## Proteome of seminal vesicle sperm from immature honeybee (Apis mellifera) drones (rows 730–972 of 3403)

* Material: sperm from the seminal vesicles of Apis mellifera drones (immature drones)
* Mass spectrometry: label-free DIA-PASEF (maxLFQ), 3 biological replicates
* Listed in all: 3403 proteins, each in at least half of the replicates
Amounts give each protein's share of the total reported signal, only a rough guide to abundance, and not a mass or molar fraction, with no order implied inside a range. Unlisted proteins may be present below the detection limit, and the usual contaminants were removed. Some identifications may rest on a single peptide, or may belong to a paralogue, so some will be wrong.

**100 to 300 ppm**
* 100576964 – Uncharacterized protein LOC100576964 [A0A7M7GA60]
* 100577996 – Tetratricopeptide repeat protein 29 [A0A7M7GMD3]
* 100578562 – Uncharacterized protein LOC100578562 [A0A7M7G9M4]
* 100578624 – Delta(3,5)-Delta(2,4)-dienoyl-CoA isomerase, mitochondrial isoform X1 [A0A7M7G9Y0]
* 102655603 – Transmembrane emp24 domain-containing protein 7 [A0A7M7GR04]
* 107963971 – Leucine-rich repeat-containing protein 23-like [A0A7M7IHU6]
* 107964437 – THAP domain-containing protein 4 [A0A7M7IFU5]
* 406147 – Short-chain dehydrogenase/reductase isoform X1 [A0A7M7MU86]
* 408397 – 26S proteasome non-ATPase regulatory subunit 11 [A0A7M7GJD5]
* 408433 – UBX domain-containing protein 4 [A0A7M7TER6]
* 408452 – Cytochrome P450 9e2 [A0A7M7R6F2]
* 408515 – Large ribosomal subunit protein uL24 [A0A7M7GR91]
* 408710 – KH domain-containing, RNA-binding, signal transduction-associated protein 2 isoform X1 [A0A7M7R558]
* 408848 – Galectin [A0A7M7R6Q6]
* 408859 – Pyrroline-5-carboxylate reductase [A0A7M7TEU2]
* 408968 – Holocytochrome c-type synthase [A0A7M7LRM9]
* 408969 – N-acyl-aliphatic-L-amino acid amidohydrolase [A0A7M7TEU7]
* 408986 – Proteasome subunit alpha type [A0A7M7R359]
* 409074 – V-type proton ATPase 16 kDa proteolipid subunit c [A0A7M7R3A7]
* 409134 – T-complex protein 1 subunit alpha [A0A7M7R3B6]
* 409157 – Succinyl-CoA:3-ketoacid-coenzyme A transferase [A0A7M7TEV9]
* 409198 – 26S proteasome regulatory subunit 6A-B [A0A7M7R3D7]
* 409201 – palmitoyl-protein hydrolase [A0A7M7R705]
* 409296 – T-complex protein 1 subunit gamma [A0A7M7R5A6]
* 409386 – Ubiquitin-conjugating enzyme E2 N [A0A7M7R6W6]
* 409450 – Small ribosomal subunit protein RACK1 [A0A7M7R3D0]
* 409571 – Golgi reassembly-stacking protein 2 [A0A7M7TF15]
* 409712 – Short/branched chain specific acyl-CoA dehydrogenase, mitochondrial [A0A7M7R3X8]
* 409755 – Beta-parvin [A0A7M7R646]
* 409790 – Multiple coagulation factor deficiency protein 2 homolog [A0A7M7GVH6]
* 409809 – T-complex protein 1 subunit beta [A0A7M7R5N3]
* 409825 – T-complex protein 1 subunit epsilon [A0A7M7R401]
* 409842 – Eukaryotic translation initiation factor 3 subunit M [A0A7M7GTK4]
* 409870 – Minor histocompatibility antigen H13 [A0A7M7H0N1]
* 409920 – Ubiquitin-conjugating enzyme E2 variant 2 [A0A7M7R6N8]
* 410254 – glutaryl-CoA dehydrogenase (ETF) [A0A7M7TF20]
* 410306 – ADP-ribosylation factor [A0A7M7GW59]
* 410486 – Small ribosomal subunit protein uS2 [A0A7M7IVZ1]
* 410583 – Ornithine aminotransferase [A0A7M7R873]
* 410769 – Aminopeptidase [A0A7M7R8B2]
* 411073 – Cilia- and flagella-associated protein 57 [A0A7M7R588]
* 411272 – Acyl-CoA-binding protein [A0A7M7GWC9]
* 411520 – Proteasome subunit beta [A0A7M7R717]
* 411622 – Uncharacterized protein LOC411622 [A0A7M7R8E8]
* 411765 – Rab GDP dissociation inhibitor [A0A7M7R9B8]
* 411852 – Peroxiredoxin-6 [A0A7M7R5T2]
* 411857 – Charged multivesicular body protein 4b [A0A7M7R8K2]
* 411989 – RNA helicase [A0A7M7R795]
* 412154 – oligopeptidase A [A0A7M7TFB1]
* 412393 – Cytosolic non-specific dipeptidase [A0A7M7R5Q5]
* 412394 – alpha-L-fucosidase [A0A7M7R7R1]
* 412467 – Bifunctional purine biosynthesis protein ATIC [A0A7M7R851]
* 412505 – Translocation protein SEC63 homolog [A0A7M7R7T9]
* 413266 – Adenylate kinase 9 isoform X2 [A0A7M7MSY7]
* 413470 – Large ribosomal subunit protein uL22 [A0A7M7TFH1]
* 413822 – Ubiquitin-conjugating enzyme E2 L3 [A0A7M7R6X8]
* 413831 – Sorting nexin lst-4 [A0A7M7R7B3]
* 413845 – Mitochondrial import receptor subunit TOM20 homolog [A0A7M7GUS6]
* 550673 – Inosine-5'-monophosphate dehydrogenase [A0A7M7R8Y0]
* 550694 – T-complex protein 1 subunit eta [A0A7M7H096]
* 550973 – Myosin regulatory light chain sqh [A0A7M7TFL6]
* 551143 – inositol-3-phosphate synthase [A0A7M7R7B6]
* 551255 – Mitochondrial fission 1 protein [A0A7M7R7X8]
* 551381 – Uncharacterized protein LOC551381 [A0A7M7RAL9]
* 551386 – 26S proteasome regulatory subunit 10B [A0A7M7H4R2]
* 551427 – Erlin-1 [A0A7M7R9K8]
* 551436 – T-complex protein 1 subunit theta [A0A7M7RAP2]
* 551466 – CAAX prenyl protease [A0A7M7RAH5]
* 551511 – Elongin-B [A0A7M7TFQ0]
* 551516 – Uncharacterized protein LOC551516 [A0A7M7R7N4]
* 551557 – Uncharacterized protein LOC551557 [A0A7M7GW51]
* 551559 – Translocon-associated protein subunit beta [A0A7M7TFQ3]
* 551625 – Barrier-to-autointegration factor B [A0A7M7R7R7]
* 551843 – Mitochondrial proton/calcium exchanger protein [A0A7M7TFS3]
* 551975 – Peroxiredoxin-like protein [A0A7M6UVD3]
* 552140 – Cleavage and polyadenylation specificity factor subunit 5 [A0A7M7R8D3]
* 552272 – Small ribosomal subunit protein uS12 [A0A7M7TG08]
* 552319 – 26S proteasome non-ATPase regulatory subunit 6 [A0A7M7GXV2]
* 552392 – Serine palmitoyltransferase 1 [A0A7M7RAB4]
* 552522 – Alpha-(1,6)-fucosyltransferase [A0A7M7M0Y6]
* 552602 – Transmembrane emp24 domain-containing protein [A0A7M7GTG7]
* 552624 – Asparagine-rich protein [A0A7M7RDH4]
* 552649 – Elongation factor 1-beta' [A0A7M7R9H2]
* 552717 – Hydroxysteroid dehydrogenase-like protein 2 [A0A7M7RBB3]
* 552722 – Glyoxalase domain-containing protein 4 [A0A7M7R9K2]
* 552830 – Alpha-soluble NSF attachment protein [A0A7M7GZ79]
* 552838 – 26S proteasome non-ATPase regulatory subunit 8 [A0A7M7GUQ5]
* 724293 – Protein yellow [A0A7M7GX53]
* 724369 – 40S ribosomal protein S25 [A0A7M7GSS0]
* 724533 – Small nuclear ribonucleoprotein Sm D3 [A0A7M7GTZ2]
* 724536 – Uncharacterized protein LOC724536 [A0A7M7LIA9]
* 724563 – Uncharacterized protein LOC724563 [A0A7M7FZ04]
* 724868 – Small ribosomal subunit protein uS17 [A0A7M7LMT9]
* 725031 – Elongation of very long chain fatty acids protein [A0A7M7LKB3]
* 725178 – beta-N-acetylhexosaminidase [A0A7M7GA87]
* 725315 – NADH dehydrogenase [ubiquinone] 1 beta subcomplex subunit 4 [A0A7M7FYH4]
* 725360 – Radial spoke head protein 9 homolog [A0A7M7G1P6]
* 725626 – RNA-binding protein squid [A0A7M7GWU1]
* 725797 – NADH dehydrogenase [ubiquinone] 1 beta subcomplex subunit 3 [A0A7M7LK88]
* 725881 – Uncharacterized protein LOC725881 [A0A7M7H4Z2]
* 726027 – ADP-ribosylation factor-like protein 1 [A0A7M7FZL8]
* 726102 – Transmembrane protein 135 [A0A7M7LPK8]
* 726789 – 40S ribosomal protein S26 [A0A7M7FZ96]
* 726902 – MICOS complex subunit MIC10 [A0A7M7FYK5]
* 727456 – glucose-6-phosphate 1-epimerase [A0A7M7GFB9]
* 727568 – Dolichyl-diphosphooligosaccharide--protein glycosyltransferase subunit DAD1 [A0A7M7LKT7]
* A0A7M6UML9 – Amt-2-like protein
* A0A7M6USA1 – Glutathione S-transferase D1
* A0A7M6W5U3 – peptide-methionine (S)-S-oxide reductase
* A0A7M7G6U3 – Large ribosomal subunit protein eL24
* A0A7M7G7M5 – NADH dehydrogenase [ubiquinone] 1 beta subcomplex subunit 7
* A0A7M7G8I4 – Uncharacterized protein LOC102656311
* A0A7M7G8Y9 – Signal peptidase complex subunit 3
* A0A7M7GAK1 – Sex-lethal homolog isoform X2
* A0A7M7GLM2 – Programmed cell death 6-interacting protein isoform X2
* A0A7M7GLT3 – Large ribosomal subunit protein uL15
* A0A7M7GNT1 – Interleukin enhancer-binding factor 2 homolog isoform X1
* A0A7M7GPC0 – sn-1-specific diacylglycerol lipase ABHD11
* A0A7M7GQ60 – Prosaposin isoform X1
* A0A7M7GR85 – Serine hydroxymethyltransferase
* A0A7M7GRK2 – Ubiquilin-1
* A0A7M7GSA8 – ATP-citrate synthase
* A0A7M7GSZ8 – Delta-aminolevulinic acid dehydratase
* A0A7M7GTC0 – Aminopeptidase
* A0A7M7GTQ4 – Endoribonuclease LACTB2 isoform X2
* A0A7M7GVY5 – Protein SEC13 homolog
* A0A7M7GWD2 – Purine nucleoside phosphorylase
* A0A7M7GYR5 – Uncharacterized protein LOC724680 isoform X2
* A0A7M7H1E8 – Transmembrane protein 53
* A0A7M7H1T9 – Eukaryotic translation initiation factor 4H
* A0A7M7H3K2 – DNA ligase
* A0A7M7H494 – Glucosylceramidase
* A0A7M7IFI5 – DnaJ homolog subfamily A member 1
* A0A7M7IG41 – K Homology domain-containing protein
* A0A7M7IKB7 – Copper transport protein
* A0A7M7ILV3 – Large ribosomal subunit protein eL28
* A0A7M7IM42 – Muscle LIM protein Mlp84B isoform X1
* A0A7M7INM1 – Ras-like GTP-binding protein Rho1
* A0A7M7L1N9 – Glutathione peroxidase
* A0A7M7LNE3 – cAMP-dependent protein kinase type II regulatory subunit isoform X2
* A0A7M7LPJ7 – ATP-binding cassette sub-family G member 1
* A0A7M7LPS5 – Small ribosomal subunit protein uS7 domain-containing protein
* A0A7M7M0V8 – 4'-phosphopantetheine phosphatase
* A0A7M7R6P0 – Isopropylmalate dehydrogenase-like domain-containing protein
* A0A7M7R8L8 – Ras-related protein Rab-14
* A0A7M7TFF6 – Eukaryotic translation initiation factor 3 subunit F
* LOC100576128 – Cilia- and flagella-associated protein 100 [A0A7M7SRP6]
* LOC100576270 – 2-iminobutanoate/2-iminopropanoate deaminase isoform X1 [A0A7M7GBQ0]
* LOC100576705 – Uncharacterized protein LOC100576705 [A0A7M7MSA3]
* LOC100576765 – Uncharacterized protein LOC100576765 [A0A7M7L384]
* LOC100577015 – Uncharacterized protein LOC100577015 [A0A7M7MGS5]
* LOC100577145 – Sulfide:quinone oxidoreductase, mitochondrial [A0A7M7G8W4]
* LOC100577436 – Sperm flagellar protein 2-like [A0A7M7L1X1]
* LOC100577817 – Uncharacterized protein LOC100577817 [A0A7M7MM24]
* LOC100577856 – hydroxyacid-oxoacid transhydrogenase [A0A7M7MPS4]
* LOC100578109 – NADPH:adrenodoxin oxidoreductase, mitochondrial [A0A7M7MGB9]
* LOC100578502 – Uncharacterized protein LOC100578502 [A0A7M7M139]
* LOC100578581 – Uncharacterized protein C1orf158 [A0A7M7LRK5]
* LOC100578708 – Uncharacterized protein LOC100578708 isoform X2 [A0A7M7IXV5]
* LOC102653709 – cAMP-dependent protein kinase catalytic subunit-like [A0A7M7H0C2]
* LOC102653890 – Uncharacterized protein LOC102653890 [A0A7M7MSX2]
* LOC102654777 – Organic cation transporter protein isoform X1 [A0A7M7LRW5]
* LOC102655440 – Uncharacterized protein LOC102655440 [A0A7M7MQG4]
* LOC102655469 – Uncharacterized protein LOC102655469 [A0A7M7SS44]
* LOC102655673 – Mitochondrial import inner membrane translocase subunit Tim16 [A0A7M7GY69]
* LOC102656548 – Uncharacterized protein LOC102656548 isoform X1 [A0A7M7MLE2]
* LOC107964507 – Acyl-coenzyme A thioesterase 13 [A0A7M7M0M4]
* LOC113218522 – Adenylate kinase isoenzyme 1-like [A0A7M7SP28]
* LOC113218560 – Proteasome subunit alpha type [A0A7M7L5A9]
* LOC113218595 – Uncharacterized protein LOC113218595 [A0A7M7KY29]
* LOC113218737 – Uncharacterized protein LOC113218737 [A0A7M7L6S3]
* LOC113218787 – Uncharacterized protein LOC113218787 [A0A7M7L2P7]
* LOC113219226 – Protein AF-9-like [A0A7M7MTY8]
* LOC113219328 – EF-hand domain-containing family member B-like [A0A7M7MVL6]
* LOC408304 – Nuclear migration protein nudC [A0A7M7TEQ7]
* LOC408309 – Serine-arginine protein 55 isoform X10 [A0A7M7GTV3]
* LOC408557 – Thioredoxin domain-containing protein 5 homolog [A0A7M7R6I1]
* LOC408600 – Nucleobindin-2 [A0A7M7III5]
* LOC408801 – Uncharacterized protein LOC408801 isoform X1 [A0A7M7GT80]
* LOC408972 – Transgelin [A0A7M7GX24]
* LOC409026 – Transmembrane emp24 domain-containing protein bai [A0A7M7R370]
* LOC409053 – Uncharacterized protein DDB_G0283697 isoform X1 [A0A7M7GV91]
* LOC409203 – UDP-glucuronosyltransferase [A0A7M7GTT7]
* LOC409463 – WD repeat-containing protein 63 isoform X2 [A0A7M7MMK9]
* LOC409990 – Coatomer subunit beta' [A0A7M7GEC3]
* LOC410793 – Uncharacterized protein LOC410793 [A0A7M7GX17]
* LOC410850 – Coiled-coil domain-containing protein 63-like [A0A7M7R528]
* LOC411114 – Synaptosomal-associated protein [A0A7M7GVB5]
* LOC411277 – Uncharacterized protein LOC411277 isoform X3 [A0A7M7GU62]
* LOC411473 – Carnitine O-palmitoyltransferase 2, mitochondrial [A0A7M7R5J0]
* LOC411502 – SPARC-related modular calcium-binding protein 1 isoform X2 [A0A7M7L412]
* LOC411607 – 4a-hydroxytetrahydrobiopterin dehydratase [A0A7M7GQ55]
* LOC411714 – Uncharacterized protein C05D11.1 isoform X2 [A0A7M7IKI0]
* LOC411889 – Serine protease K12H4.7 [A0A7M7GKS8]
* LOC412025 – Very long-chain specific acyl-CoA dehydrogenase, mitochondrial [A0A7M7GP99]
* LOC412109 – Cilia- and flagella-associated protein 58 isoform X1 [A0A7M7L3M5]
* LOC412282 – leucine--tRNA ligase [A0A7M7GTT2]
* LOC412763 – Cardiomyopathy-associated protein 5 isoform X2 [A0A7M7GTF2]
* LOC412782 – Nucleoside diphosphate kinase 7 [A0A7M7RA50]
* LOC412824 – Golgi phosphoprotein 3 homolog sauron [A0A7M7GNV0]
* LOC413021 – Papilin isoform X1 [A0A7M7GNW1]
* LOC413372 – glutamate synthase (NADH) [A0A7M7KZR1]
* LOC413556 – Sodium-dependent multivitamin transporter isoform X1 [A0A7M7MMW9]
* LOC413989 – Large ribosomal subunit protein mL46 [A0A7M7RA01]
* LOC550824 – Nucleosome assembly protein 1-like 1 isoform X2 [A0A7M7L5M4]
* LOC550968 – Heat shock protein 75 kDa, mitochondrial [A0A7M7RA97]
* LOC551518 – Aminopeptidase [A0A7M7L3Y4]
* LOC551807 – Neurexin-4 isoform X4 [A0A7M7MMJ3]
* LOC551814 – EF-hand domain-containing protein 1 [A0A7M7MPM3]
* LOC552018 – tRNA (guanine(26)-N(2))-dimethyltransferase [A0A7M7GNJ2]
* LOC552082 – Vinculin [A0A7M7GRL7]
* LOC552223 – DnaJ homolog shv [A0A7M7GXL7]
* LOC552292 – Uncharacterized protein LOC552292 isoform X1 [A0A7M7GNQ8]
* LOC552372 – ER membrane protein complex subunit 8/9 homolog [A0A7M7RAT6]
* LOC724131 – Nucleoside diphosphate kinase [A0A7M7KZU2]
* LOC724285 – Choline transporter-like protein 1 isoform X1 [A0A7M7MQ31]
* LOC724292 – Disks large 1 tumor suppressor protein isoform X10 [A0A7M7MS17]
* LOC724309 – Uncharacterized protein LOC724309 [A0A7M7L3U0]
* LOC724323 – Problable inactive peptidyl-prolyl cis-trans isomerase-like 6 [A0A7M7L5F3]
* LOC724620 – Inner nuclear membrane protein Man1 [A0A7M7L9C2]
* LOC724646 – Uncharacterized protein LOC724646 [A0A7M7GMQ0]
* LOC724733 – Methionine--tRNA ligase, mitochondrial [A0A7M7IML3]
* LOC724873 – Ras-related protein Rab-7a [A0A7M7LKD3]
* LOC725122 – Uncharacterized protein LOC725122 isoform X2 [A0A7M7IGK1]
* LOC725266 – Oligosaccharyltransferase complex subunit [A0A7M7L1H4]
* LOC725310 – Synaptobrevin-1 [A0A7M7FYN4]
* LOC725480 – Innexin [A0A7M7G1S0]
* LOC725492 – Sorting nexin-2 [A0A7M7MH00]
* LOC725571 – Protein transport protein Sec61 subunit alpha [A0A7M7GU49]
* LOC725899 – Alpha-galactosidase [A0A7M7H421]
* LOC725936 – Titin homolog [A0A7M7MKV6]
* LOC725991 – Sodium/potassium-transporting ATPase subunit beta-2 [A0A7M7MK83]
* LOC726060 – Basigin [A0A7M7IUP5]
* LOC726077 – ATP-dependent RNA helicase DHX30 [A0A7M7MP63]
* LOC726225 – Galactose mutarotase [A0A7M7MR20]
* LOC726343 – Uncharacterized protein LOC726343 [A0A7M7M0Q4]
* LOC726367 – Glycerate kinase-like [A0A7M7LKP7]
* LOC726389 – Glycerophosphodiester phosphodiesterase 1 isoform X1 [A0A7M7IP28]
* LOC726722 – Uncharacterized protein LOC726722 [A0A7M7MH87]
* LOC726824 – inositol-phosphate phosphatase [A0A7M7MWN0]
* LOC727027 – Cleft lip and palate transmembrane protein 1 homolog [A0A7M7G0C7]
* ND4L – NADH-ubiquinone oxidoreductase chain 4L [P34859]
* STT3B – dolichyl-diphosphooligosaccharide--protein glycotransferase [A0A7M6UPZ2]